Title: TIAL1 – TIA1 cytotoxic granule associated RNA binding protein like 1 in Bos taurus

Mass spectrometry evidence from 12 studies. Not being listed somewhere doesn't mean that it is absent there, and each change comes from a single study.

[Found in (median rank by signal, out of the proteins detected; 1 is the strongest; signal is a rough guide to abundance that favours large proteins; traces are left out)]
* myoblasts  rank 1000 of 4800 (1 study)
* granulosa cells  rank 1400 of 4100 (1 study)
* submandibular gland  rank 1200 of 3100 (1 study)
* anterior pituitary  rank 1600 of 3800 (1 study)
* endometrial epithelial cells  rank 1200 of 1700 (1 study)
* MDBK cells  rank 1700 of 3100 (1 study)
* MDBK cells (Bos taurus with Caprine alphaherpesvirus 1)  rank 1700 of 3100 (1 study)
* arcuate nucleus  rank 2000 of 4300 (1 study)
* blastocyst  rank 1600 of 2300 (1 study)
* kidney  rank 2400 of 5200 (1 study)
* rumen epithelium  rank 1800 of 3000 (1 study)
* testis  rank 2800 of 4400 (1 study)

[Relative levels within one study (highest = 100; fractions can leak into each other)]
* endometrium decellularized extracellular matrix 100, oviduct decellularized extracellular matrix 57, ovarian cortex decellularized extracellular matrix 54, ovarian medulla decellularized extracellular matrix 46

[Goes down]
* primary bovine myoblast lines derived from skeletal muscle and expanded in culture | conventional differentiation medium vs undifferentiated myoblasts in myoblast medium | 1.6-fold (n=2)

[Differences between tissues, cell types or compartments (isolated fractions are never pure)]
* Bos taurus decellularized extracellular matrix | endometrium vs oviduct | 1.7-fold higher (n=10)